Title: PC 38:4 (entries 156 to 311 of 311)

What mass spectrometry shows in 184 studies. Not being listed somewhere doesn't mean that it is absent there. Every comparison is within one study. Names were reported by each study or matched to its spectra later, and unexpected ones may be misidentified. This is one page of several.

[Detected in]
- superior parietal white matter (Homo sapiens)  1 study
- neutrophils (Homo sapiens)  1 study
- thyroid (Homo sapiens)  1 study
- A375 cells (Homo sapiens)  1 study
- hippocampus (Homo sapiens)  1 study
- MIA PaCa-2 cells (Homo sapiens)  1 study
- frontal cortex (Homo sapiens)  1 study
- blood (Homo sapiens)  1 study
- foreskin fibroblasts (Homo sapiens with human cytomegalovirus)  1 study
- foreskin fibroblasts (Homo sapiens)  1 study
- foreskin fibroblasts (Homo sapiens with Human betaherpesvirus 5)  1 study
- umbilical vein endothelial cells (Homo sapiens)  1 study
- ARPE-19 cells (Homo sapiens)  1 study
- MRC-5 cells (Homo sapiens)  1 study
- MRC-9 cells (Homo sapiens)  1 study
- HT-1080 cells (Homo sapiens)  1 study
- glioblastoma stem cells (Homo sapiens)  1 study
- microglia (Homo sapiens)  1 study
- A549 cells (Homo sapiens)  1 study
- foreskin fibroblasts (Human betaherpesvirus 5)  1 study
- umbilical vein endothelial cells (Human betaherpesvirus 5)  1 study
- ARPE-19 cells (Human betaherpesvirus 5)  1 study
- MRC-5 cells (Human betaherpesvirus 5)  1 study
- MRC-9 cells (Human betaherpesvirus 5)  1 study
- leaf (Lactuca sativa)  1 study
- juvenile whole animal (Metacarcinus magister)  1 study
- adrenal gland (Mus musculus)  1 study
- brown adipose tissue (Mus musculus)  1 study
- eye (Mus musculus)  1 study
- small intestine (Mus musculus)  1 study
- testis (Mus musculus)  1 study
- white adipose tissue (Mus musculus)  1 study
- embryonic fibroblasts (Mus musculus)  1 study
- embryonic stem cells (Mus musculus)  1 study
- induced pluripotent stem cells (Mus musculus)  1 study
- intestine (Mus musculus)  1 study
- proximal small intestine (Mus musculus)  1 study
- distal small intestine (Mus musculus)  1 study
- gastric antrum (Mus musculus)  1 study
- gastric corpus (Mus musculus)  1 study
- dorsal root ganglion (Mus musculus)  1 study
- epididymal adipose tissue (Mus musculus)  1 study
- cecum (Mus musculus)  1 study
- cecum (Mus musculus with Bacteroides thetaiotaomicron)  1 study
- optic nerve (Mus musculus)  1 study
- RAW264.7 cells (Mus musculus)  1 study
- entorhinal cortex (Mus musculus)  1 study
- primary visual cortex (Mus musculus)  1 study
- cortical neurons (Mus musculus)  1 study
- CH12 cells (Mus musculus)  1 study
- blood serum (Mus musculus with Toxoplasma gondii)  1 study
- lung (Mus musculus with Mycobacterium tuberculosis)  1 study
- spinal cord (Mus musculus)  1 study
- heart ventricle (Mus musculus)  1 study
- mPDAC1 cells (Mus musculus)  1 study
- pancreatic tumor cancer cells (Mus musculus)  1 study
- pancreatic cancer cells (Mus musculus)  1 study
- embryonic cerebral cortex (Mus musculus)  1 study
- CD4+ T cells (Mus musculus)  1 study
- portal vein plasma (Mus musculus)  1 study
- microglia (Mus musculus)  1 study
- cortex (Mus musculus)  1 study
- leaf (Ocimum basilicum)  1 study
- blood serum (Oncorhynchus mykiss)  1 study
- supraspinatus muscle (Rattus norvegicus)  1 study
- distal colon (Rattus norvegicus)  1 study
- colon (Rattus norvegicus)  1 study
- intestinal neoplasm (Rattus norvegicus)  1 study
- hippocampus (Rattus norvegicus)  1 study
- gastrocnemius muscle (Rattus norvegicus)  1 study
- heart (Rattus norvegicus)  1 study
- kidney (Rattus norvegicus)  1 study
- lung (Rattus norvegicus)  1 study
- adult female worms (Schistosoma mansoni)  1 study
- fruit (Solanum lycopersicum)  1 study
- cultured cells (Trypanosoma brucei brucei)  1 study
- feces (microbial community with Homo sapiens)  1 study

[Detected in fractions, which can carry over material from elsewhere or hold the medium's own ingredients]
- corpus luteum, lipid droplets (Bos taurus)  1 study
- culture medium (Cricetulus griseus)  1 study
- culture medium (Homo sapiens)  1 study
- endometrial mesenchymal stem cells, culture medium (Homo sapiens)  1 study
- blood plasma, HDL (Homo sapiens)  1 study
- skeletal muscle, mitochondria (Homo sapiens)  1 study
- frontal cortex, extracellular vesicles (Homo sapiens)  1 study
- gastric antrum, isolated glands (Mus musculus)  1 study
- gastric corpus, isolated glands (Mus musculus)  1 study
- RAW264.7 cells, dense microsomes (Mus musculus)  1 study
- RAW264.7 cells, mitochondria (Mus musculus)  1 study
- RAW264.7 cells, nucleus (Mus musculus)  1 study
- RAW264.7 cells, plasma membrane (Mus musculus)  1 study
- culture medium (Mus musculus)  1 study
- gastrocnemius muscle, mitochondria (Rattus norvegicus)  1 study
- kidney cortex, mitochondria (Rattus norvegicus)  1 study

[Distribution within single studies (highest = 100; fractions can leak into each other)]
- Mus musculus: olfactory bulb 100, hypothalamus 99, hippocampus 78, cerebral cortex 76, down to cerebellum 39
- Mus musculus: hippocampus 100, olfactory bulb 93, basal ganglia 84, hypothalamus 81, down to pons 45

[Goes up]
- atria of approximately 20-week-old female FVB/N mice | dnPI3K transgene (homozygous) vs non-transgenic, females | 1.9× (n=10)
- atria of approximately 20-week-old female FVB/N mice | dnPI3K transgene (heterozygous) vs non-transgenic, females | 1.5× (n=10)
- atria of approximately 20-week-old male FVB/N mice | dnPI3K transgene (homozygous) vs non-transgenic, males | 2× (n=7)
- atria of approximately 20-week-old male FVB/N mice | dnPI3K transgene (heterozygous) vs non-transgenic, males | 1.6× (n=10)
- plasma of obese postmenopausal breast cancer survivors on the Ornish diet weight-loss program | 1 month vs baseline on the Ornish diet | 1.6× (n=10)
- plasma of obese postmenopausal breast cancer survivors on the South Beach diet weight-loss program | 1 month vs baseline on the South Beach diet | 1.8× (n=10)
- blood plasma of mice | db/db diabetic vs db/m control | 1.7× (n=5)
- plasma of C57BL/6J mice from Jackson Laboratory | high-fat diet with placebo vs chow diet | 2.5× (n=3)
- plasma of 129S1/SvImJ mice from Jackson Laboratory | high-fat diet with placebo vs chow diet | 2× (n=4)
- plasma of 129S6/SvEvTac mice from Taconic Farms | high-fat diet with placebo vs chow diet | 2.5× (n=4)
- plasma of mice bearing A375 human melanoma xenografts | long-chain triglyceride ketogenic diet vs control diet | 1.6× (n=11)
- plasma of mice bearing WM3311 human melanoma xenografts | long-chain triglyceride ketogenic diet vs control diet | 2.8× (n=10)
- plasma of mice bearing WM3311 human melanoma xenografts | LCT-MCT ketogenic diet vs control diet | 2.3× (n=10)
- plasma of mice bearing WM47 human melanoma xenografts | long-chain triglyceride ketogenic diet vs control diet | 1.8× (n=7)
- plasma of mice bearing WM47 human melanoma xenografts | LCT-MCT ketogenic diet vs control diet | 1.7× (n=7)
- serum of Plp1-iCKO-Myrf mice | Sob-AM2 chow vs control chow in Cre-positive mice, 18 weeks after tamoxifen | 2× (n=8)
- cecal contents of 129S1/SvImJ mice | high-fat diet (placebo water) vs chow diet | 2.7× (n=4)
- cecal contents of 129S6/SvEvTac mice | high-fat diet (placebo water) vs chow diet | 7.7× (n=4)
- cecal contents of C57BL/6J mice | high-fat diet (placebo water) vs chow diet | 5× (n=3)
- ear skin of mice at 8 weeks of age | Spade vs wild type at 8 weeks | 1.6× (n=4)
- ear skin of mice at 10 weeks of age | Spade vs wild type at 10 weeks | 2.1× (n=3)
- esophageal biopsy tissue from patients | esophageal adenocarcinoma vs healthy normal esophagus | 3.6× (n=10)
- stool of healthy adult volunteers | exclusive enteral nutrition diet vs omnivore diet | 3.1× (n=10)
- human RKI1 patient-derived glioblastoma stem cells | CMPD1 (25 µM, 14 days) persister cells vs untreated parent cells | 3.8× (n=3)
- ventricles of 26-week-old female mice | dilated cardiomyopathy vs non-transgenic, both on standard chow | 1.5× (n=8)
- ventricles of 26-week-old male mice | dilated cardiomyopathy vs non-transgenic, both on standard chow | 1.8× (n=7)
- liver of adult male C57BL/6 mice | high-fat diet for offspring vs control diet, mothers on control diet | 1.6× (n=5)
- liver of adult male C57BL/6 mice | high-fat diet for mother and offspring vs control diet for both | 2.2× (n=4)
- human MDA-MB-468 breast cancer cells | 370 µM homocysteine for 8 h vs 100 µM methionine at 0 h | 1.5× (n=3)
- human urine | focal segmental glomerulosclerosis vs healthy | 2.5× (n=9)

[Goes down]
- blood plasma from adult patients undergoing surgery | cirrhosis vs normal liver histology | 2.1× (n=20)
- blood plasma of fasted adult Beagle dogs in the tetracosactide study | tetracosactide (25 weeks) vs before treatment | 1.6× (n=6)
- blood plasma of Ldlr-/- mice fed a high-fat diet enriched in trans unsaturated fatty acids vs blood plasma of Ldlr-/- mice fed a high-fat diet enriched in cis unsaturated fatty acids | trans vs cis unsaturated high-fat diet | 1.6× (n=10)
- blood plasma of adult male FVB/NJ mice | streptozotocin-induced diabetes (16 weeks) vs non-diabetic vehicle | 1.8× (n=6)
- human blood plasma | pancreatic cancer vs healthy | 1.8× (n=104)
- brain of 8-10 week old male C57BL/6J mice | Fads2 knockout vs wild type | 1.8× (n=3)
- brown adipose tissue of 8-10 week old male C57BL/6J mice | Fads2 knockout vs wild type | 7× (n=3)
- in vitro differentiated CD4+ T cells from wild-type C57BL/6 mice | Th17 conditions vs no added cytokines, wild type | 1.8× (n=3)
- cecal contents of C57BL/6J mice | vancomycin vs placebo, both on high-fat diet | 1.6× (n=4)
- colon of rats | fish oil vs control | 2.1× (n=3)
- colon of rats | fish oil vs no fish oil, both with AOM | 1.7× (n=3)
- distal colon of rats | fish oil vs no fish oil, without tumor | 2.2× (n=3)
- distal colon of rats | fish oil vs no fish oil, with tumor | 3× (n=3)
- eye of 8-10 week old male C57BL/6J mice | Fads2 knockout vs wild type | 1.8× (n=3)
- feces of infants and young children | age 24 months vs birth | 16× (n=40)
- feces of adult C57BL/6 mice | specific-pathogen-free microbiota vs germ-free | 2.2× (n=6)
- left ventricle heart tissue of mice | infarct region 3 days after ischemia/reperfusion vs sham control | 1.9× (n=6)
- left ventricle heart tissue of mice | border region 3 days after ischemia/reperfusion vs sham control | 1.6× (n=6)
- kidney of 8-10 week old male C57BL/6J mice | Fads2 knockout vs wild type | 3.6× (n=3)
- liver of 8-10 week old male C57BL/6J mice | Fads2 knockout vs wild type | 5.9× (n=3)
- liver of Ldlr-/- mice | trans-fatty-acid vs cis-fatty-acid high-fat diet | 1.7× (n=10)
- FACS-sorted microglia from brains of mice | APP knock-in vs no APP knock-in, wild-type Gpr34, 16 months old | 1.6× (n=6)
- thioglycollate-elicited peritoneal macrophages of male mice | high cholesterol/high fat diet vs normal diet, both wild type | 1.5× (n=9)
- skeletal muscle of 8-10 week old male C57BL/6J mice | Fads2 knockout vs wild type | 3× (n=3)
- testis of 8-10 week old male C57BL/6J mice | Fads2 knockout vs wild type | 4.5× (n=3)

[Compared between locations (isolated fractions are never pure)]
- Mus musculus | bone marrow-derived macrophages vs resident peritoneal macrophages | 1.7× higher (n=6)
- Mus musculus | cerebellum vs cerebral cortex, both 16 weeks old | 1.6× lower (n=16)
- brain regions of 92-week-old wild-type C57BL/6N mice | cerebellum vs cerebral cortex | 2.4× lower (n=16)
- Mus musculus | embryonic stem cells vs embryonic fibroblasts | 4× higher (n=6)
- Mus musculus | induced pluripotent stem cells vs embryonic fibroblasts | 3.3× higher (n=6)